Title: CCDC167 (Coiled-coil domain-containing protein 167) in Homo sapiens

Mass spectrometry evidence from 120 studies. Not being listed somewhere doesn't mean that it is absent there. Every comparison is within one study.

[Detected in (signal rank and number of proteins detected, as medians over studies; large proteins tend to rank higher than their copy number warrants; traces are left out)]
- IMR-90 cells: rank 1500 of 7500 (1 study)
- iPSC-derived midbrain progenitor cells: rank 1400 of 6700 (1 study)
- differentiated neural progenitor cells: rank 1800 of 5900 (1 study)
- CD4+ CAR-T cells: rank 1800 of 5100 (1 study)
- SEM cells: rank 2500 of 8100 (1 study)
- CD8+ CAR-T cells: rank 2400 of 6400 (1 study)
- T cells: rank 2000 of 3900 (2 studies, 1400 to 2600)
- BT-549 cells: rank 2800 of 7000 (1 study)
- Huh7 cells (Homo sapiens with SARS coronavirus): rank 2700 of 6500 (1 study)
- GSC456 glioblastoma stem cells: rank 2800 of 7000 (1 study)
- 22Rv1 cells: rank 2500 of 5400 (4 studies, 1600 to 4000)
- liver: rank 2900 of 6600 (2 studies, 2300 to 3600)
- iPSC-derived astrocytes (Homo sapiens with JC polyomavirus): rank 3300 of 7600 (1 study)
- cardiac organoids: rank 2200 of 3400 (1 study)
- KCNR cells: rank 3600 of 8700 (1 study)
- PANC-1 cells: rank 3600 of 8600 (1 study)
- MAST109 cells: rank 3800 of 8700 (1 study)
- iPSC-derived cardioids: rank 2800 of 4600 (1 study)
- MEL202 R625G-DEG cells: rank 3600 of 7900 (1 study)
- Jurkat cells: rank 3600 of 7500 (3 studies, 2000 to 3900)
- trophectoderm-like cells: rank 4000 of 8600 (1 study)
- EBC-1 cells: rank 3600 of 7100 (1 study)
- Mast97 cells: rank 4200 of 8700 (1 study)
- HEK293 cells: rank 3900 of 7200 (8 studies, middle half 3000 to 5100)
- Huh7 cells (Homo sapiens with Severe acute respiratory syndrome coronavirus 2): rank 4000 of 7600 (1 study)
- K562 cells: rank 4100 of 7700 (2 studies, 3900 to 4300)
- HMy2.C1R cells: rank 4100 of 7700 (1 study)
- QBI-293 cells: rank 3900 of 7000 (1 study)
- prostate cancer cells: rank 4600 of 9600 (1 study)
- KG-1 cells: rank 3600 of 6000 (1 study)
- MOLT-4 cells: rank 3300 of 5000 (1 study)
- LM2 cells: rank 4100 of 7400 (1 study)
- Huh7 cells: rank 4200 of 7900 (4 studies, 4000 to 6800)
- PC-3 cells: rank 4000 of 7000 (2 studies, 3700 to 4300)
- iPSC-derived cardiomyocytes: rank 4400 of 8600 (2 studies, 2300 to 6500)
- embryoid bodies: rank 4100 of 7200 (1 study)
- 293T cells: rank 4200 of 7600 (1 study)
- 293T cells (Homo sapiens with Severe acute respiratory syndrome coronavirus 2): rank 4200 of 7600 (1 study)
- AMO-1 cells: rank 3500 of 5300 (1 study)
- A549 cells (Homo sapiens with Influenza A virus): rank 4500 of 8600 (1 study)
- SH-SY5Y cells: rank 4400 of 8100 (6 studies, 3100 to 6500)
- Huh7 cells (Homo sapiens with MERS coronavirus): rank 4100 of 6900 (1 study)
- NCI-H1975 cells: rank 4400 of 7900 (1 study)
- LPS141 cells: rank 4500 of 8200 (1 study)
- HFFF-TERT fibroblasts: rank 4300 of 7000 (1 study)
- RKO cells: rank 4400 of 7300 (1 study)
- KG-1a cells: rank 4000 of 6000 (1 study)
- NB1 cells: rank 4300 of 6700 (1 study)
- cancer-associated fibroblasts: rank 4200 of 6400 (1 study)
- HepG2 cells: rank 4500 of 7300 (3 studies, 4400 to 5000)
- osteosarcoma cells: rank 4400 of 7100 (1 study)
- HFFF-TERT fibroblasts (Homo sapiens with Vaccinia virus): rank 4500 of 7200 (1 study)
- valve interstitial cells: rank 4700 of 7600 (1 study)
- N/TERT-1 keratinocytes: rank 4500 of 6900 (1 study)
- cancer cell lines: rank 4600 of 6900 (2 studies, 4300 to 4800)
- pericytes (Homo sapiens with Severe acute respiratory syndrome coronavirus 2): rank 4400 of 6500 (1 study)
- MV4-11 cells: rank 4600 of 6900 (2 studies, 3000 to 6200)
- aortic endothelial cells: rank 5100 of 8600 (1 study)
- 1BR3-hTERT cells: rank 4800 of 7400 (1 study)
- iPSC-derived neural cells: rank 5100 of 8300 (1 study)
- pericytes (Homo sapiens with Human immunodeficiency virus 1 with Severe acute respiratory syndrome coronavirus 2): rank 4500 of 6500 (1 study)
- HUVEC: rank 5200 of 8500 (3 studies, 4500 to 6300)
- HT-29 cells: rank 4700 of 6800 (1 study)
- T-ALL cells: rank 4900 of 7500 (1 study)
- SW480 cells: rank 5100 of 7900 (1 study)
- bone marrow mesenchymal stem cells: rank 4800 of 7100 (1 study)
- blood outgrowth endothelial cells: rank 5300 of 8300 (1 study)
- lymphoma cell lines: rank 5600 of 9100 (1 study)
- SW620 cells: rank 5200 of 7900 (1 study)
- osteoblasts: rank 4900 of 7100 (1 study)
- brain endothelial cells: rank 5500 of 8500 (1 study)
- U2OS cells: rank 5200 of 7700 (2 studies, 5000 to 5500)
- kidney endothelial cells: rank 5600 of 8500 (1 study)
- lung endothelial cells: rank 5600 of 8500 (1 study)
- TT cells: rank 5500 of 8100 (1 study)
- HAP1 cells: rank 5700 of 8600 (3 studies, 3800 to 5900)
- T-REx-293 cells: rank 6000 of 8900 (1 study)

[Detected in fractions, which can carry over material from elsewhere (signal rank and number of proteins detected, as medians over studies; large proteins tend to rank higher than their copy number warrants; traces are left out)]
- IMR-90 cells, soluble fraction: rank 220 of 7100 (1 study)
- P493-6 cells, membranes: rank 700 of 2700 (1 study)
- neuroblastoma xenograft, plasma membrane: rank 1200 of 4000 (1 study)

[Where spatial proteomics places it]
- endoplasmic reticulum: Flp-In 293 cells, HEK293 cells
- endoplasmic reticulum, including peroxisome: NCI-H322 cells

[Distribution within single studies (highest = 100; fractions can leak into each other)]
- HCC1569 cells 100, HCC1187 cells 56, BT-549 cells 54, SK-BR-3 cells 48, down to MCF7 cells 33
- T47D cells 100, CAL-51 cells 97, MDA-MB-157 cells 76, SUM149PT cells 70, down to HCC38 cells 47
- Huh7 cells 100, Hep3B cells 74, HLE cells 67, PLC/PRF/5 cells 66, down to SNU-182 cells 32
- NCI-H1975 cells 100, Jurkat cells 94, LPS141 cells 79, K562 cells 54, down to MCF7 cells 28
- Huh7 cells 100, Hep3B cells 74, HLE cells 66, PLC/PRF/5 cells 66, down to SNU-182 cells 32
- GIN28 cells 100, GIN31 cells 98
- GIN28 cells membranes 100
- fractions of neural stem cells: nucleus 100, whole 59, cytosol 41
- fractions of HEK293T cells: REEP5-positive ER membrane vesicles 100, microsomes 7, whole 2
- fractions of HEK293T cells: SEC61b-positive ER membrane vesicles 100, microsomes 17, whole 7
- fractions of MDA-MB-231 cells: motile vesicles 100, blebbisomes 62, large extracellular vesicles 17

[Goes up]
- primary B cells isolated from human peripheral blood and cultured; EBV infection (2 days) vs uninfected: 3.3-fold (n=3)
- primary B cells isolated from human peripheral blood and cultured; EBV infection (4 days) vs uninfected: 6.7-fold (n=3)
- primary B cells isolated from human peripheral blood and cultured; EBV infection (7 days) vs uninfected: 6.4-fold (n=3)
- primary B cells isolated from human peripheral blood and cultured; EBV infection (14 days) vs uninfected: 7.1-fold (n=3)
- primary B cells isolated from human peripheral blood and cultured; EBV infection (28 days) vs uninfected: 8.3-fold (n=3)
- embryoid bodies differentiated from human hi12 iPSCs vs human hi12 induced pluripotent stem cells; embryoid bodies vs iPSCs: 2.8-fold (n=3)
- human Flp-In T-REx HEK293 cells inducibly expressing V5-FLAG-tagged GCase or empty vector; E326K GCase overexpression vs empty vector: 1.7-fold (n=2)
- human Flp-In T-REx HEK293 cells inducibly expressing V5-FLAG-tagged GCase or empty vector; L444P GCase overexpression vs empty vector: 1.5-fold (n=2)
- human HT-1080 fibrosarcoma cells; RSL3 vs vehicle (DMSO): 1.3-fold (n=3)
- H9 human embryonic stem cells differentiating into induced neurons by NGN2 induction; day 1 vs day 0 of neuronal differentiation: 1.7-fold (n=2)
- H9 human embryonic stem cells differentiating into induced neurons by NGN2 induction; day 2 vs day 0 of neuronal differentiation: 3.3-fold (n=2)
- H9 human embryonic stem cells differentiating into induced neurons by NGN2 induction; day 4 vs day 0 of neuronal differentiation: 3.6-fold (n=2)
- H9 human embryonic stem cells differentiating into induced neurons by NGN2 induction; day 6 vs day 0 of neuronal differentiation: 4-fold (n=2); this study has 3 more such comparisons
- human iPSC-derived cardiomyocytes; day 60 vs day 5 of maturation, wild type: 15-fold (n=3)
- human iPSC-derived cardiomyocytes; day 60 vs day 5 of maturation, cTnC D65A mutant: 4.2-fold (n=3)
- human KOLF2.1J iPSCs differentiated into neurons in culture; day 3 of neuronal differentiation vs undifferentiated iPSCs: 15-fold (n=5)
- human KOLF2.1J iPSCs differentiated into neurons in culture; day 7 of neuronal differentiation vs undifferentiated iPSCs: 21-fold (n=5)
- human KOLF2.1J iPSCs differentiated into neurons in culture; day 10 of neuronal differentiation vs undifferentiated iPSCs: 19-fold (n=5)
- human KOLF2.1J iPSCs differentiated into neurons in culture; day 14 of neuronal differentiation vs undifferentiated iPSCs: 11-fold (n=5); this study has 2 more such comparisons
- human Ff-I01 iPSCs differentiated into hepatocyte-like cells in 2D culture; day 7 of differentiation vs day 0 iPSCs: 6.3-fold (n=3)
- human Ff-I01 iPSCs differentiated into hepatocyte-like cells in 2D culture; day 9 of differentiation vs day 0 iPSCs: 5.4-fold (n=3)
- human Ff-I01 iPSCs differentiated into hepatocyte-like cells in 2D culture; day 11 of differentiation vs day 0 iPSCs: 3.8-fold (n=3)
- human Ff-I01 iPSCs differentiated into hepatocyte-like cells in 2D culture; day 13 of differentiation vs day 0 iPSCs: 3-fold (n=3)
- human Ff-I01 iPSCs differentiated into hepatocyte-like cells in 2D culture; day 21 of differentiation vs day 0 iPSCs: 2.5-fold (n=3)
- early-stage non-small cell lung cancer tumours; large cell neuroendocrine carcinoma vs adenocarcinoma: 1.3-fold (n=10)
- human LX2 hepatic stellate cells; A-83-01 vs no inhibitor, both with TGFb: 2-fold (n=3)
- human LX2 hepatic stellate cells; 25% cell-free amniotic fluid vs none, both with TGFb: 2.1-fold (n=3)
- human MCF7 breast cancer cells; long-term estrogen deprivation vs parental regular medium: 1.9-fold (n=3)
- in vitro differentiated human SGBS adipocytes; 10 µM TBBPA vs DMSO (8 days): 1.6-fold (n=4)
- human SH-SY5Y neuroblastoma cells; differentiated vs undifferentiated, wild type: 1.8-fold (n=3)

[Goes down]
- human GSC456 glioblastoma stem cells; YRDC knockdown vs control knockdown, both in high threonine medium: 1.5-fold (n=4)
- human Huh7 hepatoma cells; 10 mM FAC with copper vs untreated: 1.8-fold (n=4)
- human Huh7 hepatoma cells; 10 mM FAC with copper vs 10 mM FAC alone: 1.8-fold (n=4)
- human induced pluripotent stem cells 201B7 vs human dermal fibroblasts HDF1388 in culture; iPSC 201B7 vs parental dermal fibroblasts: 1.8-fold (n=3)
- human MDA-MB-231 breast cancer cells; palbociclib (7 days) vs DMSO, in serum-containing medium: 1.6-fold (n=2)
- human MDA-MB-231 breast cancer cells; palbociclib (7 days) vs DMSO, serum-free medium for the last 24 h: 1.5-fold (n=3)
- human MM.1S multiple myeloma cells; palbociclib (24 h) vs DMSO: 1.4-fold (n=2)
- human MOLM-14 acute myeloid leukemia cells; crenolanib plus HPI-1 combination vs DMSO control: 1.6-fold (n=3)
- human NCI-H1944 lung adenocarcinoma cells; IFN-γ (48 h) vs no IFN-γ, both with negative control siRNA: 1.3-fold (n=3)
- human PaTu-8902 pancreatic cancer cells; 5 uM brequinar (7 days) vs DMSO: 1.4-fold (n=3)
- human U1 promonocytic cells latently infected with HIV-1; DON plus prostratin vs untreated: 1.4-fold (n=3)
- human U937 promonocytic cells; prostratin vs untreated: 1.4-fold (n=3)

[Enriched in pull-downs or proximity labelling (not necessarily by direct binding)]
- GFP pull-downs from human cultured epithelial cells; TXNDC15-GFP pull-down vs control IP: 28-fold (n=2)
- human HEK293T cells expressing EMC3-mScarlet epitope-tag constructs; ER-tag anti-HA IP vs control-tag IP: quantified only in ER IP (n=3)

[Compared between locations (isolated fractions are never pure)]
- Homo sapiens CD4+ T cells; membrane/organelle fraction vs cytosol, resting cells: 4.2-fold higher (n=3)
- human HEK293T cells expressing cleavable epitope-tagged SEC61b; microsomes vs cell lysate: 2.1-fold higher (n=3)
- human neural stem cells; nucleus vs cytosol: 2.2-fold higher (n=4)
- Homo sapiens; PC3 vs 22RV1 cells, both vehicle controls in full medium: 4-fold lower (n=2)

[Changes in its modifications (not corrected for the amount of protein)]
- S42 phosphorylation (Q9P0B6): human OVCAR5 ovarian cancer cells; cisplatin for 24 h vs untreated, V5-CT45 cells: 2.3-fold lower (n=4)
- S42 phosphorylation (Q9P0B6): human retinal pigment epithelial cells; USP7 inhibitor (2 h) vs untreated: 1.4-fold lower (n=3)
- S42 phosphorylation (Q9P0B6): human retinal pigment epithelial cells; USP7 inhibitor (4 h) vs untreated: 1.5-fold lower (n=2)
- S42 phosphorylation (Q9P0B6): human retinal pigment epithelial cells; okadaic acid vs untreated: 1.3-fold lower (n=3)
- S42 phosphorylation (Q9P0B6): human RPE-1 retinal pigment epithelial cells; DYRK1A(WT)-SFB overexpression vs parental: 1.6-fold higher (n=4)
- S42 phosphorylation (Q9P0B6): human RPE-1 retinal pigment epithelial cells; kinase-dead DYRK1A(K188R)-SFB vs wild-type DYRK1A-SFB overexpression: 1.8-fold lower (n=4)
- S42 phosphorylation (Q9P0B6): human pluripotent stem cells differentiating into cerebral organoids; 4 days vs 0 min of differentiation: 1.4-fold higher (n=4)
- S42 phosphorylation (Q9P0B6): human pluripotent stem cells differentiating into cerebral organoids; 8 days vs 0 min of differentiation: 2.1-fold higher (n=4)
- S48 phosphorylation (Q9P0B6): human PANC-1 pancreatic carcinoma cells; vvDD-IL2 vaccinia virus infection vs mock: 1.5-fold higher (n=4)